== Glycerol bisphosphate ==

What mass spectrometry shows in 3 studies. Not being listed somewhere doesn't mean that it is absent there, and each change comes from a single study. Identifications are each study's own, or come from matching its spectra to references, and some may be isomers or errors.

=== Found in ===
- liver (Mus musculus): 2 studies
- kidney (Mus musculus): 1 study
- lung (Mus musculus): 1 study
- blood plasma (Mus musculus): 1 study
- heart (Rattus norvegicus): 1 study
- liver (Rattus norvegicus): 1 study
- blood serum (Rattus norvegicus): 1 study